**Protein content of the nuclear matrix from Drosophila melanogaster embryos prepared with heat stabilization [1-316 of 1265]**

Nuclei were isolated from fruit fly embryos, warmed to 37 °C for 20 minutes to stabilize them, and then extracted with nuclease and salt. What remains is the nuclear matrix, an insoluble protein and RNA scaffold thought to anchor chromatin loops at their bases. The stabilization step is known to increase how much protein the matrix retains and to preserve an internal filament network.

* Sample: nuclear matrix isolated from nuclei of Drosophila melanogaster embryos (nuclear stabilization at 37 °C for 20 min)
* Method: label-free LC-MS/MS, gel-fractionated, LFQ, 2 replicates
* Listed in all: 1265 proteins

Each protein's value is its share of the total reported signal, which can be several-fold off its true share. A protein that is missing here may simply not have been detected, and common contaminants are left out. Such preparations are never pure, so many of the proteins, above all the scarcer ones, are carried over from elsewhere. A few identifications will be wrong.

1. Lam, Lamin Dm0  39000 ppm
2. Gp210, Nuclear pore membrane glycoprotein 210  24000 ppm
3. RpL4, Large ribosomal subunit protein uL4  21000 ppm
4. RpS9, Small ribosomal subunit protein uS4  19000 ppm
5. Hsc70-4, Heat shock 70 kDa protein cognate 4  16000 ppm
6. Act5C, Actin-5C  16000 ppm
7. RpL18A, Large ribosomal subunit protein eL20  13000 ppm
8. RpL13, Large ribosomal subunit protein eL13  13000 ppm
9. RpS6, Small ribosomal subunit protein eS6  12000 ppm
10. Top2, DNA topoisomerase 2  12000 ppm
11. RpS14b/RpS14a, Small ribosomal subunit protein uS11B  11000 ppm
12. RpS3, Small ribosomal subunit protein uS3  10000 ppm
13. eEF1alpha1/eEF1alpha2, Elongation factor 1-alpha 1  10000 ppm
14. RpS3A, Small ribosomal subunit protein eS1  10000 ppm
15. Nup154, Nuclear pore complex protein Nup154  9700 ppm
16. Nup75, Nuclear pore complex protein Nup75  9200 ppm
17. Fib, rRNA 2'-O-methyltransferase fibrillarin  9000 ppm
18. Nup205, Nuclear pore complex protein Nup205  8500 ppm
19. Nup358, E3 SUMO-protein ligase RanBP2  8500 ppm
20. LBR, Lamin-B receptor  8400 ppm
21. pzg, LD15904p  8000 ppm
22. Hsp27, Heat shock protein 27  7900 ppm
23. RpL6, Ribosomal protein L6, isoform A  7800 ppm
24. Nup93-1, Nuclear pore complex protein Nup93-1  7700 ppm
25. RpL7A, Large ribosomal subunit protein eL8  7700 ppm
26. RpL14, Large ribosomal subunit protein eL14  7600 ppm
27. Nurf-38, Inorganic pyrophosphatase  7600 ppm
28. betaTub56D, Tubulin beta-1 chain  7500 ppm
29. RpS16, Small ribosomal subunit protein uS9  7400 ppm
30. nop5, Nucleolar protein 58  7300 ppm
31. Nup107, Nuclear pore complex protein Nup107  7200 ppm
32. Mgtor, Nucleoprotein TPR  7100 ppm
33. RpL21, Large ribosomal subunit protein eL21  6800 ppm
34. LamC, Lamin-C  6800 ppm
35. RpS4, Small ribosomal subunit protein eS4  6700 ppm
36. alphaTub84D/alphaTub84B, Tubulin alpha-3 chain  6600 ppm
37. Nup98-96, Nuclear pore complex protein Nup98-Nup96  6600 ppm
38. RpL7, Large ribosomal subunit protein uL30  6400 ppm
39. Nup43, Nucleoporin 43kD  6400 ppm
40. Nup133, Nuclear pore complex protein Nup133  6100 ppm
41. Nup93-2, Nuclear pore protein  6000 ppm
42. RpL13A, Large ribosomal subunit protein uL13  6000 ppm
43. Nup160, Nuclear pore complex protein Nup160 homolog  5800 ppm
44. RpS8, Small ribosomal subunit protein eS8  5700 ppm
45. Hsp26, Heat shock protein 26  5600 ppm
46. indra, Zinc finger protein indra  5500 ppm
47. RpL18, Large ribosomal subunit protein eL18  5400 ppm
48. Vap-33A, VAMP-associated protein of 33kDa ortholog A, isoform A  5300 ppm
49. RpS17, Small ribosomal subunit protein eS17  5300 ppm
50. Hsp83, Heat shock protein 83  5200 ppm
51. Iswi, Chromatin-remodeling complex ATPase chain Iswi  5100 ppm
52. RpL27A, Large ribosomal subunit protein uL15  5000 ppm
53. pont, RuvB-like helicase 1  4900 ppm
54. RpL22, Large ribosomal subunit protein eL22  4900 ppm
55. Nup37, Nucleoporin Nup37  4900 ppm
56. Nop56, Nucleolar protein 56  4900 ppm
57. RpL15, Large ribosomal subunit protein eL15  4900 ppm
58. RpS11, Small ribosomal subunit protein uS17  4800 ppm
59. Bap55, Brahma associated protein 55kD  4800 ppm
60. His4, Histone H4  4300 ppm
61. RpL27, 60S ribosomal protein L27  4300 ppm
62. Nup44A, Nucleoporin seh1  4200 ppm
63. RpS18, Small ribosomal subunit protein uS13  4100 ppm
64. Nup188, Nucleoporin Nup188  4000 ppm
65. RpS7, Small ribosomal subunit protein eS7  4000 ppm
66. Ibf1, Insulator binding factor 1, isoform A  3900 ppm
67. Yp1, Vitellogenin-1  3900 ppm
68. RpL24, Large ribosomal subunit protein eL24  3800 ppm
69. Elys, Protein ELYS homolog  3600 ppm
70. prod, Non-histone chromosomal protein Prod  3500 ppm
71. E(bx), Nucleosome-remodeling factor subunit NURF301  3400 ppm
72. RfC3, Replication factor C subunit 3  3300 ppm
73. RpS27, 40S ribosomal protein S27  3200 ppm
74. RpS13, Small ribosomal subunit protein uS15  3200 ppm
75. BEAF-32, Boundary element associated factor  3200 ppm
76. Dmel\CG10139, GH05836p  3200 ppm
77. Mi-2, Chromodomain-helicase-DNA-binding protein Mi-2 homolog  3100 ppm
78. RpL9, Large ribosomal subunit protein uL6  3100 ppm
79. Nup50, Nuclear pore complex protein Nup50  3100 ppm
80. His1, Histone H1  3000 ppm
81. Chro, Chromator, isoform A  3000 ppm
82. Nup35, Nucleoporin Nup35  3000 ppm
83. Nup62, Nuclear pore glycoprotein p62  3000 ppm
84. Su(var)205, Heterochromatin protein 1  3000 ppm
85. jigr1, Jing interacting gene regulatory 1, isoform A  2900 ppm
86. RpL36, Large ribosomal subunit protein eL36  2900 ppm
87. polybromo, Polybromo  2900 ppm
88. RpS15Aa, Small ribosomal subunit protein uS8A  2900 ppm
89. Eno, Enolase  2800 ppm
90. RpL23A, FI01658p  2800 ppm
91. RpL23, Large ribosomal subunit protein uL14  2700 ppm
92. Dmel\CG14712, LD43047p  2700 ppm
93. brm, ATP-dependent helicase brm  2700 ppm
94. RpL5, Large ribosomal subunit protein uL18  2700 ppm
95. RpL8, Large ribosomal subunit protein uL2  2700 ppm
96. rept, RuvB-like helicase 2  2600 ppm
97. M1BP, LD30467p  2600 ppm
98. Ndc1, Nucleoporin Ndc1  2600 ppm
99. Fkbp39, 39 kDa FK506-binding nuclear protein  2500 ppm
100. Heatr1, HEAT repeat-containing protein 1 homolog  2500 ppm
101. Rm62, ATP-dependent RNA helicase p62  2500 ppm
102. lark, RNA-binding protein lark  2500 ppm
103. mor, Moira, isoform B  2400 ppm
104. NO66, Bifunctional lysine-specific demethylase and histidyl-hydroxylase NO66  2400 ppm
105. Non1, Nucleolar GTP-binding protein 1  2400 ppm
106. gfzf, GST-containing FLYWCH zinc-finger protein  2400 ppm
107. Polr2A, DNA-directed RNA polymerase II subunit RPB1  2400 ppm
108. CG1737-RA, CG1737, isoform C  2300 ppm
109. RpL10, Large ribosomal subunit protein uL16  2300 ppm
110. RpL3, Large ribosomal subunit protein uL3  2300 ppm
111. stwl, Stonewall, isoform B  2200 ppm
112. Polr2B, DNA-directed RNA polymerase II subunit RPB2  2200 ppm
113. RpS23, Small ribosomal subunit protein uS12  2200 ppm
114. RpS2, Small ribosomal subunit protein uS5  2200 ppm
115. Nup153, Nuclear pore complex protein Nup153  2100 ppm
116. Aladin, Aladin  2100 ppm
117. Ndf, Cytokine-like nuclear factor N-PAC  2100 ppm
118. mbo, Nuclear pore complex protein Nup88  2100 ppm
119. Ibf2, Insulator binding factor 2  2000 ppm
120. Brr2, U5 small nuclear ribonucleoprotein 200 kDa helicase  2000 ppm
121. Spt6, Transcription elongation factor SPT6  2000 ppm
122. RpL11, Large ribosomal subunit protein uL5  2000 ppm
123. hoip, NHP2-like protein 1 homolog  2000 ppm
124. Bap170, Brahma associated protein 170kD  2000 ppm
125. Dmel\CG6962, LD28817p  2000 ppm
126. atms, Antimeros, isoform A  1900 ppm
127. Polr2C, DNA-directed RNA polymerase II subunit RPB3  1900 ppm
128. Mhc, Myosin heavy chain, muscle  1900 ppm
129. RpS24, 40S ribosomal protein S24  1900 ppm
130. Rif1, Telomere-associated protein RIF1  1900 ppm
131. Prp8, Pre-mRNA processing factor 8  1800 ppm
132. eEF2, Eukaryotic translation elongation factor 2  1800 ppm
133. Prx2, Peroxiredoxin 2  1800 ppm
134. HDAC1, Histone deacetylase HDAC1  1800 ppm
135. Ski8, Uncharacterized protein  1800 ppm
136. sle, Protein slender lobes  1800 ppm
137. Bap60, Brahma-associated protein of 60 kDa  1800 ppm
138. Snr1, GH08712p  1700 ppm
139. Acn, Acinus, isoform A  1700 ppm
140. sta, Small ribosomal subunit protein uS2  1700 ppm
141. Dref, DNA replication-related element factor, isoform A  1700 ppm
142. RpS10b, Small ribosomal subunit protein eS10B  1700 ppm
143. RpL12, Large ribosomal subunit protein uL11  1700 ppm
144. rump, FI21236p1  1600 ppm
145. RpL35, Large ribosomal subunit protein uL29  1600 ppm
146. RAF2, LD37257p  1500 ppm
147. koi, Klaroid protein  1500 ppm
148. RpL40/RpS27A/Ubi-p63E, Ubiquitin-ribosomal protein eL40 fusion protein  1500 ppm
149. sesB, ADP,ATP carrier protein  1500 ppm
150. lolal, Longitudinals lacking protein-like  1500 ppm
151. RpS25, Small ribosomal subunit protein eS25  1500 ppm
152. wds, Protein will die slowly  1500 ppm
153. Rfc37, Replication factor C subunit 2  1500 ppm
154. 14-3-3epsilon, 14-3-3 protein epsilon  1400 ppm
155. RpL17, Large ribosomal subunit protein uL22  1400 ppm
156. ttk, Protein tramtrack, beta isoform  1400 ppm
157. RpL19, Large ribosomal subunit protein eL19  1400 ppm
158. RpL35A, Large ribosomal subunit protein eL33  1400 ppm
159. Mcm2, DNA replication licensing factor Mcm2  1400 ppm
160. Nup214, Nuclear pore complex protein Nup214  1400 ppm
161. Hcf, Host cell factor  1400 ppm
162. RpL28, Large ribosomal subunit protein eL28  1300 ppm
163. RfC4, Replication factor C subunit 2  1300 ppm
164. Polr2G, DNA-directed RNA polymerase II subunit RPB7  1300 ppm
165. thoc7, THO complex protein 7  1300 ppm
166. Tctp, Translationally-controlled tumor protein homolog  1300 ppm
167. CG6479-RB, CG6479, isoform C  1300 ppm
168. Taf6, Transcription initiation factor TFIID subunit 6  1300 ppm
169. Nlp, Nucleoplasmin-like protein  1200 ppm
170. Yp2, Vitellogenin-2  1200 ppm
171. hyx, Hyrax  1200 ppm
172. Nipped-A, Transcription-associated protein 1  1200 ppm
173. RpS26, Small ribosomal subunit protein eS26  1200 ppm
174. Dmel\CG3163, LD24355p  1200 ppm
175. Caf1-55, Chromatin assembly factor 1 p55 subunit  1200 ppm
176. pita, Zinc finger protein pita  1200 ppm
177. CG2469, CG2469, isoform A  1100 ppm
178. ctp, Dynein light chain 1, cytoplasmic  1100 ppm
179. tho2, THO complex subunit 2  1100 ppm
180. Hsc70-3, Endoplasmic reticulum chaperone BiP  1100 ppm
181. Pp1-87B, Serine/threonine-protein phosphatase alpha-2 isoform  1100 ppm
182. His2B, Histone H2B  1100 ppm
183. RpL31, Large ribosomal subunit protein eL31  1100 ppm
184. Su(var)3-7, Protein suppressor of variegation 3-7  1100 ppm
185. lost, LD30155p  1000 ppm
186. RpLP0, Large ribosomal subunit protein uL10  1000 ppm
187. Sec13, Protein SEC13 homolog  1000 ppm
188. Dmel\CG4849, 116 kDa U5 small nuclear ribonucleoprotein component  1000 ppm
189. thoc5, THO complex subunit 5  1000 ppm
190. vers, LD20590p  980 ppm
191. Ran, GTP-binding nuclear protein Ran  970 ppm
192. DmRH5, RNA helicase  970 ppm
193. CkIalpha, Casein kinase I isoform alpha  950 ppm
194. Tig, Tiggrin  950 ppm
195. Dmel\CG6937, RRM domain-containing protein  950 ppm
196. MTA1-like, Metastasis associated 1-like, isoform A  940 ppm
197. Taf9, Transcription initiation factor TFIID subunit 9  930 ppm
198. RpL26, GEO07453p1  910 ppm
199. MAN1, Inner nuclear membrane protein Man1  900 ppm
200. Prp19, Pre-mRNA-processing factor 19  900 ppm
201. Acf1, ATP-dependent chromatin assembly factor large subunit  880 ppm
202. Hlc, Helicase  870 ppm
203. DMAP1, DNA methyltransferase 1-associated protein 1  860 ppm
204. CtBP, C-terminal binding protein, isoform G  850 ppm
205. MEP-1, MEP-1, isoform A  850 ppm
206. JIL-1, Chromosomal serine/threonine-protein kinase JIL-1  850 ppm
207. Act57B, Actin-57B  840 ppm
208. RpL38, Large ribosomal subunit protein eL38  840 ppm
209. RpL30, Large ribosomal subunit protein eL30  820 ppm, detected in 1 of 2
210. MED17, Mediator of RNA polymerase II transcription subunit 17  820 ppm
211. Gas41, YEATS domain-containing protein 4  810 ppm
212. 14-3-3zeta, 14-3-3 protein zeta  810 ppm
213. Ulp1, GH15225p  810 ppm
214. dom, Helicase domino  800 ppm
215. mod(mdg4), Modifier of mdg4  800 ppm
216. RnpS1, LD23870p  790 ppm
217. bel, ATP-dependent RNA helicase bel  790 ppm
218. RpL36A, IP17351p  790 ppm
219. Sgf29, SAGA-associated factor 29kDa  780 ppm
220. CG2396, FI03455p  760 ppm
221. hang, Zinc finger protein hangover  760 ppm
222. Cyp1, Peptidyl-prolyl cis-trans isomerase  750 ppm
223. alpha-Spec, Spectrin alpha chain  740 ppm
224. Lhr, LD09786p  740 ppm
225. Rae1, Protein Rae1  730 ppm
226. Hel25E, ATP-dependent RNA helicase WM6  730 ppm
227. mip130, LD07342p  720 ppm
228. Ccp84Ag, Ccp84Ag  720 ppm
229. Brd7-9, Bromodomain containing 7/9  710 ppm
230. MED30, Mediator of RNA polymerase II transcription subunit 30  710 ppm
231. dco, Discs overgrown protein kinase  690 ppm
232. mxc, Multi sex combs, isoform A  690 ppm
233. Ns1, Guanine nucleotide-binding protein-like 3 homolog  680 ppm
234. CG18292-RA, CDK2-associated protein 1, isoform A  680 ppm
235. CG15107, Regulatory protein zeste  680 ppm
236. Osi6, LD17368p  670 ppm
237. CG8036, CG8036, isoform D  670 ppm
238. CG12499, Nucleolar pre-ribosomal-associated protein 1  670 ppm
239. Pyk, Pyruvate kinase  660 ppm
240. Orc4, Origin recognition complex subunit 4  660 ppm
241. B52, Serine-arginine protein 55  650 ppm
242. kis, Kismet, isoform C  650 ppm
243. mre11, Endo/exonuclease Mre11  640 ppm
244. Hpr1, Hpr1  640 ppm
245. RfC38, Replication factor C 38kD subunit, isoform A  640 ppm
246. Dmel\CG4554, Uncharacterized protein  640 ppm
247. BcDNA:LD21969, CG1024, isoform B  640 ppm
248. xmas, Protein xmas  630 ppm
249. CG8939, Putative rRNA methyltransferase  630 ppm
250. hfp, Poly(U)-binding-splicing factor hfp  630 ppm
251. Uba1, Ubiquitin activating enzyme 1, isoform C  620 ppm
252. Nap1, LD21576p  620 ppm
253. Dhx15, ATP-dependent RNA helicase DHX15 homolog  610 ppm
254. Cpr64Ad, Cuticular protein 64Ad  610 ppm
255. His3, Histone H3  610 ppm
256. Top1, DNA topoisomerase 1  610 ppm
257. Nph, GEO09167p1  600 ppm
258. crp, Activator protein 4  600 ppm
259. Dmel\CG33217, RE15216p  600 ppm
260. Sin3A, Sin3A, isoform H  590 ppm
261. Rack1, Small ribosomal subunit protein RACK1  590 ppm
262. fl(2)d, Pre-mRNA-splicing regulator female-lethal(2)D  590 ppm
263. 26-29-p, 26-29kD-proteinase  590 ppm
264. sbr, Nuclear RNA export factor 1  580 ppm
265. eIF4A, Eukaryotic initiation factor 4A  580 ppm
266. Spt5, Transcription elongation factor SPT5  580 ppm
267. Pp1alpha-96A, Serine/threonine-protein phosphatase alpha-1 isoform  580 ppm
268. l(3)72Dn, FI05332p  580 ppm
269. vir, Protein virilizer  570 ppm
270. rib, LD16058p  570 ppm
271. RpL32, Large ribosomal subunit protein eL32  570 ppm
272. Pen, Importin subunit alpha  560 ppm
273. Dmel\CG9300, LD21924p  560 ppm
274. Trl, Transcription activator GAGA  560 ppm
275. Tpi, Triosephosphate isomerase  550 ppm
276. CG2247, CG2247, isoform C  550 ppm
277. Aos1, Activator of SUMO 1  550 ppm
278. bon, Bonus, isoform D  540 ppm
279. MED20, Mediator of RNA polymerase II transcription subunit 20  540 ppm
280. Ns2, Nuclear GTP binding protein  530 ppm
281. simj, LD33361p  530 ppm
282. CG7065, Uncharacterized protein CG7065  530 ppm
283. Tecr, very-long-chain enoyl-CoA reductase  530 ppm
284. MED27, Mediator of RNA polymerase II transcription subunit 27  530 ppm
285. Uch-L5, Ubiquitin carboxyl-terminal hydrolase  520 ppm
286. lola, Longitudinals lacking protein, isoform G  520 ppm
287. Prm, Paramyosin, long form  510 ppm
288. CG5787, CG5787, isoform A  510 ppm
289. pic, DNA damage-binding protein 1  510 ppm
290. CG1888, CG1888, isoform A  500 ppm
291. tefu, Serine/threonine-protein kinase ATM  500 ppm
292. Doa, Serine/threonine-protein kinase Doa  500 ppm
293. mip40, LD06557p  500 ppm
294. CG8368, CG8368, isoform A  500 ppm
295. CG13372, LD21943p  500 ppm
296. Kdm5, Lysine-specific demethylase 5  500 ppm
297. tyn, RE15579p  500 ppm
298. Arp8, Actin-related protein 8  490 ppm
299. RpL7-like, IP16805p  490 ppm
300. Cdk1, Cyclin-dependent kinase 1  490 ppm
301. Gnf1, Replication factor C subunit 1  490 ppm
302. Polr2J, DNA-directed RNA polymerase II subunit RPB11  490 ppm
303. Su(var)2-10, LD27861p  480 ppm
304. SMC3, Structural maintenance of chromosomes protein  480 ppm
305. Mf, Mf4 protein  480 ppm
306. Map60, LD02709p  480 ppm
307. lat  480 ppm
308. dalao, Brahma associated protein 111kD  480 ppm
309. MBD-R2, Protein MBD-R2  480 ppm
310. Hrb87F, Heterogeneous nuclear ribonucleoprotein 87F  480 ppm
311. rad50, DNA repair protein RAD50  470 ppm
312. l(2)05287, FI12406p  470 ppm
313. CG4564, Uncharacterized protein, isoform I  470 ppm
314. CG6994, ATP-dependent RNA helicase DDX54  470 ppm, detected in 1 of 2
315. IntS3, Integrator complex subunit 3  470 ppm
316. polo, Serine/threonine-protein kinase polo  470 ppm

Lamin Dm0 leads the list, followed by many nuclear pore complex proteins (Gp210, Nup154, Nup205, Nup358, Nup107, TPR), the lamin-B receptor and lamin C, which together mark the nuclear envelope and lamina that survive extraction. Topoisomerase II, a classic matrix protein, ranks high. Many ribosomal and nucleolar proteins such as fibrillarin and Nop58 are also retained, which is typical of matrix preparations that keep the nucleolar remnant, though some ribosomal signal may be cytoplasmic carryover.